## SM 37:2

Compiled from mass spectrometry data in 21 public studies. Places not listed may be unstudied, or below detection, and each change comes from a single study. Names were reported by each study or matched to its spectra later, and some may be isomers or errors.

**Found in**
blood plasma (Homo sapiens); 7 studies
blood serum (Homo sapiens); 3 studies
retina (Mus musculus); 3 studies
sciatic nerve (Mus musculus); 3 studies
blood plasma (Mus musculus); 2 studies
Huh7 cells (Homo sapiens); 1 study
Huh-7 Lok cells (Homo sapiens); 1 study
skeletal muscle (Homo sapiens); 1 study
muscle (Homo sapiens); 1 study
dorsal root ganglion (Mus musculus); 1 study
macrophages (Mus musculus); 1 study
skeletal muscle (Mus musculus); 1 study
blood plasma (Rattus norvegicus); 1 study
supraspinatus muscle (Rattus norvegicus); 1 study
distal colon (Rattus norvegicus); 1 study
colon (Rattus norvegicus); 1 study
intestinal neoplasm (Rattus norvegicus); 1 study

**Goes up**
blood plasma of male C57BL/6 mice | high-fat diet vs control diet, at 16 weeks | 2.6× (n=10)
blood plasma of male C57BL/6 mice | high-fat diet vs control diet, at 24 weeks | 2× (n=8)

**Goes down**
blood plasma of male C57BL/6 mice | diet reversal to 10% fat vs continued high-fat diet, at 24 weeks | 2.2× (n=8)